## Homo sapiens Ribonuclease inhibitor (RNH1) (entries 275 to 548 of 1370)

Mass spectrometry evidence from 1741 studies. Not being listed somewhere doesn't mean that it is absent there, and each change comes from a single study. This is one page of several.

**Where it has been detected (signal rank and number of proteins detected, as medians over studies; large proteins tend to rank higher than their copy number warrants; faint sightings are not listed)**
  pancreatic islets; no. 350 of 4700 (3 studies, 280 to 500)
  WM239A cells; no. 440 of 7200 (1 study)
  bronchial epithelial cells; no. 310 of 3700 (3 studies, 300 to 480)
  bronchial epithelial cells (Homo sapiens with Severe acute respiratory syndrome coronavirus 2); no. 380 of 5400 (1 study)
  colorectal tumor; no. 330 of 4000 (5 studies, 160 to 780)
  perirhinal cortex; no. 360 of 4900 (1 study)
  breast; no. 250 of 2300 (6 studies, 200 to 480)
  intervertebral disc; no. 190 of 1400 (1 study)
  pancreatic tumor stroma; no. 230 of 1900 (1 study)
  oral squamous cell carcinoma tissue; no. 210 of 1700 (1 study)
  pancreatic duct-like organoids; no. 370 of 5200 (2 studies, 320 to 430)
  breast tumor; no. 320 of 3700 (8 studies, middle half 260 to 490)
  AC16 cells; no. 420 of 6500 (2 studies, 410 to 430)
  esophagus; no. 270 of 2800 (6 studies, 160 to 880)
  SUIT-2 cells; no. 250 of 2300 (2 studies, 200 to 300)
  bronchial epithelial cells (Homo sapiens with Severe acute respiratory syndrome-related coronavirus); no. 390 of 5400 (1 study)
  Panc 10.05 cells; no. 390 of 5500 (1 study)
  DLD-1 cells; no. 320 of 3800 (9 studies, middle half 300 to 440)
  olfactory neuroepithelial cells; no. 280 of 2900 (1 study)
  OPM-2 cells; no. 480 of 8100 (1 study)
  infected red blood cells (Plasmodium falciparum with Homo sapiens); no. 230 of 1900 (1 study)
  urinary bladder; no. 290 of 3100 (2 studies, 260 to 320)
  iPSC-derived cardioids; no. 360 of 4600 (1 study)
  3D bone model; no. 310 of 3300 (1 study)
  WPMY-1 cells; no. 290 of 3100 (1 study)
  subcutaneous adipose tissue; no. 300 of 3100 (4 studies, 130 to 570)
  OCI cells; no. 280 of 2900 (1 study)
  adrenal gland; no. 420 of 6300 (3 studies, 210 to 1300)
  MIA PaCa-2 cells; no. 380 of 5100 (13 studies, middle half 250 to 630)
  ovarian carcinoma; no. 350 of 4400 (1 study)
  A549 cells; no. 420 of 6200 (31 studies, middle half 350 to 590)
  MDA-MB-468 cells; no. 400 of 5600 (5 studies, 370 to 680)
  HCCLM3 cells; no. 410 of 5800 (1 study)
  lung airway cells; no. 210 of 1500 (1 study)
  LS174T cells; no. 370 of 4700 (2 studies, 340 to 400)
  UM-UC-3 cells; no. 350 of 4100 (2 studies, 240 to 450)
  PL45 cells; no. 270 of 2500 (1 study)
  RCC4 cells; no. 430 of 6300 (1 study)
  HEL cells; no. 400 of 5500 (1 study)
  umbilical vein endothelial cells; no. 350 of 4100 (6 studies, 190 to 470)
  kidney tubules; no. 380 of 5000 (1 study)
  bone marrow mesenchymal stem cells; no. 350 of 4000 (3 studies, 190 to 1000)
  RD cells; no. 480 of 7700 (2 studies, 310 to 650)
  bone marrow; no. 340 of 3800 (2 studies, 310 to 380)
  pericytes (Homo sapiens with Human immunodeficiency virus 1 with Severe acute respiratory syndrome coronavirus 2); no. 440 of 6500 (1 study)
  tumor; no. 440 of 6200 (1 study)
  limbal epithelial stem cells; no. 350 of 4100 (1 study)
  SUM159PT cells; no. 410 of 5600 (5 studies, 170 to 460)
  HT-29 cells; no. 470 of 7100 (6 studies, 240 to 2400)
  decidua; no. 240 of 1900 (1 study)
  pericytes; no. 450 of 6500 (1 study)
  SD-1 cells; no. 420 of 5700 (1 study)
  SK-N-SH cells (Homo sapiens with Japanese encephalitis virus); no. 320 of 3200 (1 study)
  OE33 cells; no. 380 of 4600 (2 studies, 200 to 560)
  femoral artery; no. 340 of 3600 (1 study)
  dental pulp; no. 170 of 870 (1 study)
  honeycomb cyst airway; no. 340 of 3500 (1 study)
  MRC-5 cells (Homo sapiens with Simian adenovirus Y25 with Severe acute respiratory syndrome coronavirus 2); no. 440 of 5900 (1 study)
  hippocampus; no. 360 of 4100 (4 studies, 230 to 610)
  TT cells; no. 510 of 8100 (1 study)
  nasal epithelium ALI culture; no. 370 of 4300 (1 study)
  CD3+ T cells; no. 320 of 3100 (1 study)
  myoblasts (Homo sapiens with Zika virus); no. 330 of 3300 (1 study)
  pancreatic neuroendocrine neoplasm; no. 480 of 7000 (1 study)
  U251 cells; no. 420 of 5400 (3 studies, 400 to 480)
  A431/CCKBR cells; no. 340 of 3500 (1 study)
  PSN1 cells; no. 540 of 8900 (1 study)
  interventricular septum; no. 420 of 5400 (1 study)
  cardiac fibroblasts; no. 320 of 3200 (2 studies, 220 to 430)
  pericytes (Homo sapiens with Severe acute respiratory syndrome coronavirus 2); no. 460 of 6500 (1 study)
  KG-1 cells; no. 450 of 6000 (1 study)
  PC-3 cells; no. 440 of 5800 (10 studies, middle half 300 to 720)
  SW480 and SW620 cells; no. 350 of 3700 (1 study)
  hTERT-BJ-5ta fibroblasts; no. 280 of 2300 (1 study)
  HT-1080 cells; no. 410 of 5000 (5 studies, 340 to 460)
  pancreatic tumor epithelium; no. 330 of 3200 (1 study)
  seminal vesicle; no. 250 of 1800 (1 study)
  CHLA-266 cells; no. 310 of 2700 (1 study)
  MCF10A cells; no. 340 of 3400 (11 studies, middle half 260 to 520)
  fibroblastic foci; no. 260 of 2000 (2 studies, 210 to 310)
  visceral adipose tissue; no. 280 of 2300 (3 studies, 110 to 310)
  iPSC-derived endothelial cells; no. 480 of 6700 (1 study)
  anterior lens capsule; no. 440 of 5500 (1 study)
  iPSC-derived midbrain dopaminergic neurons; no. 490 of 6800 (2 studies, 330 to 640)
  glomerulus; no. 240 of 1600 (6 studies, 130 to 360)
  NT2-D1 cells; no. 410 of 4800 (1 study)
  HaCaT cells; no. 280 of 2300 (10 studies, middle half 240 to 390)
  SK-N-SH cells (Homo sapiens with West Nile virus); no. 340 of 3200 (1 study)
  sonicate fluid; no. 260 of 1900 (2 studies, 250 to 260)
  Ewing sarcoma xenograft tumors (Homo sapiens with Mus musculus); no. 450 of 5600 (1 study)
  DKFZ-BT40 cells; no. 450 of 5600 (1 study)
  acute myeloid leukemia cells; no. 390 of 4300 (1 study)
  MM.1S cells; no. 450 of 5600 (8 studies, middle half 360 to 640)
  CD8+ T cells; no. 290 of 2400 (4 studies, 260 to 810)
  SW48 cells; no. 350 of 3400 (1 study)
  thrombus; no. 250 of 1800 (2 studies, 160 to 350)
  Burkitt lymphoma tumor; no. 430 of 4900 (1 study)
  ES-2 cells; no. 420 of 4800 (1 study)
  germinal vesicle oocytes; no. 480 of 6000 (1 study)
  Flp-In 293 cells; no. 540 of 7700 (1 study)
  ACHN cells; no. 360 of 3400 (1 study)
  Caki-2 cells; no. 280 of 2100 (2 studies, 250 to 320)
  jejunal enterocytes; no. 490 of 6200 (1 study)
  cervix; no. 130 of 460 (1 study)
  intervertebral disc (Homo sapiens with Mycobacterium tuberculosis); no. 230 of 1400 (1 study)
  kidney tubulointerstitium; no. 520 of 6800 (1 study)
  iPSC-derived neurons; no. 520 of 6800 (6 studies, 420 to 1500)
  T24 cells; no. 340 of 3000 (3 studies, 120 to 400)
  menstrual blood-derived mesenchymal stem cells; no. 220 of 1300 (1 study)
  2-cell embryo; no. 490 of 6100 (1 study)
  myoblasts; no. 330 of 2700 (2 studies, 270 to 390)
  carotid artery; no. 230 of 1300 (2 studies, 220 to 240)
  BEAS-2B cells; no. 320 of 2500 (3 studies, 260 to 330)
  microglia; no. 540 of 7200 (1 study)
  PeTa cells; no. 380 of 3700 (1 study)
  LP-1 cells; no. 570 of 8100 (1 study)
  mobilized peripheral blood CD34+ cells; no. 580 of 8300 (1 study)
  HMC3 cells; no. 570 of 8100 (2 studies, 270 to 880)
  LX-2 cells; no. 550 of 7300 (2 studies, 540 to 550)
  AML cells; no. 490 of 5800 (4 studies, 250 to 630)
  colon; no. 420 of 4300 (9 studies, middle half 360 to 550)
  DAOY cells; no. 500 of 5900 (2 studies, 470 to 520)
  bone marrow plasma cells; no. 450 of 4900 (2 studies, 340 to 560)
  tonsil; no. 390 of 3600 (2 studies, 360 to 410)
  Caco-2 cells (Homo sapiens with Severe acute respiratory syndrome coronavirus 2); no. 460 of 5100 (4 studies, 170 to 790)
  NALM-6 cells; no. 580 of 8100 (1 study)
  seminal plasma; no. 180 of 780 (1 study)
  nasal epithelium ALI culture (Homo sapiens with Severe acute respiratory syndrome coronavirus 2); no. 420 of 4300 (1 study)
  iPSC-derived myoblasts; no. 490 of 5700 (1 study)
  SK-MEL-28 cells; no. 540 of 7000 (2 studies, 160 to 930)
  activated CD4+ T cells; no. 380 of 3400 (1 study)
  tumor-associated macrophages; no. 450 of 4700 (2 studies, 78 to 810)
  HPDE cells; no. 330 of 2500 (1 study)
  SW480 cells; no. 530 of 6500 (9 studies, middle half 470 to 680)
  A673 cells; no. 510 of 5900 (2 studies, 170 to 840)
  heart left ventricle; no. 370 of 3100 (5 studies, 280 to 600)
  conventional CD4+ T cells; no. 360 of 3000 (1 study)
  keratinocytes; no. 420 of 4100 (6 studies, 110 to 540)
  trigeminal ganglion; no. 320 of 2300 (1 study)
  CD34+ bone marrow cells; no. 420 of 4100 (1 study)
  MCF7 cells; no. 430 of 4200 (37 studies, middle half 310 to 710)
  PC-3 and PC-3M cells; no. 340 of 2600 (1 study)
  92-1 cells; no. 360 of 2900 (1 study)
  SeAx cells; no. 390 of 3500 (1 study)
  KURAMOCHI cells; no. 470 of 5100 (1 study)
  B cells; no. 360 of 2900 (3 studies, 65 to 1300)
  NUGC cells; no. 320 of 2200 (1 study)
  SaOS-2 cells; no. 560 of 7000 (1 study)
  SiHa cells (Homo sapiens with Human papillomavirus type 16); no. 420 of 3900 (1 study)
  meningioma; no. 220 of 1100 (3 studies, 100 to 240)
  ReN-derived astrocytes; no. 320 of 2300 (1 study)
  white matter; no. 300 of 2000 (6 studies, 220 to 410)
  SK-OV-3 cells; no. 420 of 3900 (5 studies, 390 to 480)
  OVSAHO cells; no. 480 of 5000 (1 study)
  K562 cells; no. 520 of 5900 (24 studies, middle half 440 to 620)
  NCI-H660 cells; no. 660 of 9500 (1 study)
  oral squamous cell carcinoma; no. 460 of 4600 (1 study)
  motor cortex; no. 370 of 3000 (1 study)
  thyroid gland; no. 430 of 4000 (3 studies, 280 to 550)
  KG-1a cells; no. 530 of 6000 (1 study)
  lymphoblastoid cells; no. 410 of 3600 (2 studies, 170 to 650)
  SUIT-2.028 cells; no. 280 of 1700 (1 study)
  HFE cells; no. 280 of 1700 (1 study)
  COR-L24 cells; no. 630 of 8500 (1 study)
  appendix; no. 310 of 2000 (1 study)
  GAMG cells; no. 570 of 7000 (2 studies, 450 to 700)
  umbilical cord blood; no. 320 of 2200 (1 study)
  NCM460 cells; no. 250 of 1300 (1 study)
  lymph node perfusate; no. 260 of 1500 (1 study)
  AGS cells; no. 500 of 5300 (3 studies, 440 to 510)
  dermal microvascular endothelial cells; no. 560 of 6700 (2 studies, 300 to 830)
  choroid plexus organoids; no. 550 of 6300 (1 study)
  arterial media; no. 180 of 670 (1 study)
  MRC-5 cells; no. 410 of 3500 (3 studies, 160 to 1200)
  SNU-387 cells; no. 550 of 6300 (2 studies, 470 to 630)
  A549 cells (Homo sapiens with Simian adenovirus Y25 with Severe acute respiratory syndrome coronavirus 2); no. 560 of 6400 (1 study)
  bronchoalveolar lavage fluid; no. 300 of 1800 (5 studies, 170 to 1300)
  mural thrombus; no. 290 of 1700 (1 study)
  EBC-1 cells; no. 490 of 5000 (2 studies, 230 to 750)
  WaGa cells (Homo sapiens with Merkel cell polyomavirus); no. 450 of 4200 (1 study)
  epithelium overlying fibroblastic foci; no. 350 of 2500 (1 study)
  RPE1 cells; no. 390 of 3000 (5 studies, 220 to 520)
  cartilage; no. 180 of 620 (1 study)
  substantia nigra; no. 400 of 3200 (4 studies, 180 to 410)
  UPMM2 cells; no. 380 of 3000 (1 study)
  liver spheroids; no. 430 of 3700 (2 studies, 250 to 610)
  SU.86.86 cells; no. 630 of 7900 (1 study)
  dermal lymphatic endothelial cells; no. 480 of 4600 (1 study)
  SK-N-SH cells; no. 410 of 3300 (1 study)
  neural stem cells; no. 650 of 8400 (2 studies, 610 to 690)
  BT-474 cells; no. 540 of 5800 (4 studies, 460 to 2400)
  regulatory T cells; no. 400 of 3100 (1 study)
  OV81.2 cells; no. 600 of 7200 (1 study)
  A375 cells; no. 530 of 5500 (15 studies, middle half 390 to 730)
  Ishikawa cells; no. 520 of 5400 (2 studies, 450 to 600)
  OVCAR-8 cells; no. 560 of 6000 (3 studies, 440 to 700)
  UPMM3 cells; no. 410 of 3200 (1 study)
  fibroblasts (Homo sapiens with human cytomegalovirus); no. 580 of 6600 (1 study)
  brainstem; no. 460 of 4000 (1 study)
  HFFF2 cells (Homo sapiens with Human betaherpesvirus 5); no. 600 of 6800 (1 study)
  gingiva; no. 270 of 1400 (1 study)
  myotubes; no. 360 of 2500 (3 studies, 340 to 380)
  OMM2.5 cells; no. 420 of 3400 (1 study)
  differentiated neural progenitor cells; no. 560 of 5900 (1 study)
  colorectal cancer organoids; no. 500 of 4600 (4 studies, 360 to 1100)
  cytotrophoblast progenitor cells; no. 400 of 2900 (1 study)
  Mast97 cells; no. 690 of 8700 (1 study)
  alveoli; no. 280 of 1400 (1 study)
  Hs68 cells; no. 250 of 1200 (1 study)
  placenta; no. 290 of 1600 (3 studies, 210 to 400)
  HCT116 cells; no. 540 of 5300 (33 studies, middle half 420 to 740)
  Caki-1 cells; no. 350 of 2200 (3 studies, 220 to 470)
  OKF6/TERT1 cells; no. 480 of 4100 (1 study)
  upper respiratory tract swabs (Homo sapiens with Severe acute respiratory syndrome coronavirus 2); no. 260 of 1200 (1 study)
  saliva (microbial community with Homo sapiens); no. 250 of 1100 (1 study)
  A2780 cells; no. 580 of 6100 (4 studies, 160 to 840)
  CHP-212 cells; no. 320 of 1900 (1 study)
  A549 cells (Homo sapiens with Human adenovirus C serotype 5); no. 560 of 5600 (1 study)
  glioblastoma stem cells; no. 440 of 3400 (1 study)
  iPSC-derived macrophages; no. 500 of 4500 (4 studies, 250 to 680)
  cardiac microtissue; no. 430 of 3300 (1 study)
  MAST109 cells; no. 700 of 8700 (1 study)
  small airway; no. 380 of 2600 (1 study)
  Caco-2 cells; no. 500 of 4500 (7 studies, 180 to 1600)
  A549 cells (Homo sapiens with Influenza A virus); no. 630 of 7100 (4 studies, 210 to 1100)
  placental villi (Homo sapiens with Zika virus); no. 430 of 3200 (1 study)
  HFE145 cells; no. 370 of 2400 (1 study)
  QBI-293 cells; no. 630 of 7000 (1 study)
  carotid atherosclerotic plaque; no. 420 of 3000 (2 studies, 230 to 600)
  OE19 cells; no. 430 of 3200 (1 study)
  RKO cells; no. 550 of 5200 (9 studies, middle half 490 to 760)
  naive B cells; no. 440 of 3300 (2 studies, 430 to 440)
  kidney; no. 410 of 3000 (9 studies, middle half 380 to 470)
  brain; no. 520 of 4700 (5 studies, 260 to 710)
  BeWo b30 cells; no. 480 of 4000 (1 study)
  stratum corneum; no. 450 of 3500 (1 study)
  786-O cells; no. 310 of 1600 (3 studies, 180 to 320)
  KCNR cells; no. 720 of 8700 (1 study)
  451Lu cells; no. 480 of 4000 (1 study)
  UPMD2 cells; no. 430 of 3200 (1 study)
  CD4+ T cells; no. 550 of 5200 (4 studies, 300 to 1900)
  SK-HEP-1 cells; no. 460 of 3600 (1 study)
  colon cancer cells; no. 600 of 6100 (1 study)
  U2OS cells; no. 540 of 4800 (20 studies, middle half 390 to 820)
  low-grade serous ovarian carcinoma cell lines; no. 570 of 5500 (1 study)
  gastric cancer cell lines; no. 670 of 7500 (1 study)
  HEK293 Flp-In cells; no. 710 of 8400 (1 study)
  HK-2 cells (Homo sapiens with Severe acute respiratory syndrome coronavirus 2); no. 510 of 4300 (1 study)
  intestinal organoid monolayers (Homo sapiens with microbial community); no. 620 of 6300 (1 study)
  right atrial appendage; no. 490 of 3900 (1 study)
  hCMEC/D3 cells; no. 580 of 5500 (2 studies, 180 to 980)
  OVCAR-3 cells; no. 670 of 7300 (3 studies, 530 to 2300)
  white blood cells; no. 360 of 2100 (2 studies, 290 to 430)
  nasal mucosa; no. 390 of 2400 (2 studies, 240 to 540)
  DKFZ-BT66 cells; no. 600 of 5700 (1 study)
  leukocytes; no. 240 of 880 (1 study)
  cervical squamous cell carcinoma cells; no. 630 of 6300 (1 study)
  placental villi; no. 450 of 3200 (1 study)
  NCI-H1975 cells; no. 590 of 5500 (2 studies, 470 to 710)
  HPNE cells; no. 560 of 4900 (1 study)
  HFFF-TERT fibroblasts; no. 660 of 6900 (2 studies, 570 to 750)
  WI-38 cells; no. 400 of 2500 (1 study)
  SNU-C5 cells (Homo sapiens with Escherichia coli); no. 760 of 9100 (1 study)
  SCC61 cells; no. 460 of 3300 (1 study)
  A1847 cells; no. 530 of 4400 (1 study)
  left atrial appendage; no. 370 of 2200 (1 study)
  HSB-2 cells; no. 460 of 3300 (1 study)
  HFFF-TERT fibroblasts (Homo sapiens with Vaccinia virus); no. 670 of 6900 (2 studies, 600 to 730)
  hippocampal graft (Homo sapiens with Mus musculus); no. 700 of 7600 (1 study)
  semen; no. 290 of 1300 (2 studies, 220 to 360)
  A549-ACE2 cells (Homo sapiens with Severe acute respiratory syndrome-related coronavirus); no. 610 of 5700 (1 study)
  T cells; no. 500 of 3700 (7 studies, 160 to 1200)
  pancreas; no. 490 of 3600 (6 studies, 440 to 1400)
  KARPAS-45 cells; no. 470 of 3400 (1 study)